# Heat stress at 42 °C versus untreated leaves of Arabidopsis thaliana atg8a plants expressing ATG8a(S)

Leaves of 4-week-old atg8a mutants carrying a pATG8:ATG8a(S) construct were compared after 2 h at 42 °C and without heat. ATG8a is one of nine Arabidopsis ATG8 autophagy proteins, and which isoform dominates shapes what autophagosomes carry. Heat causes protein misfolding and activates both chaperones and autophagy.

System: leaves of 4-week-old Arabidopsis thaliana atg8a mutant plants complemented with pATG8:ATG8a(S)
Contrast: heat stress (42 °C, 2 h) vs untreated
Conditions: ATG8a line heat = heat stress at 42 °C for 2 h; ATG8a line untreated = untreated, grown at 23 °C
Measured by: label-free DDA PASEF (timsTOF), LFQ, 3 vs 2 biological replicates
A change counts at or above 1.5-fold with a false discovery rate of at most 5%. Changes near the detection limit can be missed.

Of 503 proteins tested, 4 were higher and 5 lower in “ATG8a line heat” than in “ATG8a line untreated”.

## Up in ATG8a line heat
Probable plastid-lipid-associated protein 1, chloroplastic (PAP1)	3.7-fold, 3/3 agree
Heat shock protein 90-1 (HSP90-1)	3.3-fold, 3/3 agree
Heat shock 70 kDa protein 10, mitochondrial (HSP70-10)	2-fold, 3/3 agree
Catalase-3 (CAT3)	1.8-fold, 3/3 agree

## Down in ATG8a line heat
RNA-binding protein CP29B, chloroplastic (CP29B)	2.9-fold, 3/3 agree
Protochlorophyllide reductase B, chloroplastic (PORB/PORA)	2.5-fold, 3/3 agree
RNA-binding protein CP33, chloroplastic (CP33)	2.4-fold, 3/3 agree
Trigger factor-like protein TIG, Chloroplastic (TIG)	1.9-fold, 2/2 agree
Uncharacterized protein At4g28440 (At4g28440)	1.7-fold, 3/3 agree

HSP90-1 and mitochondrial HSP70-10 rise with heat, as does catalase-3, which fits oxidative stress. Among the decreases are the chlorophyll biosynthesis enzyme protochlorophyllide reductase and the chloroplast RNA-binding proteins CP29B and CP33.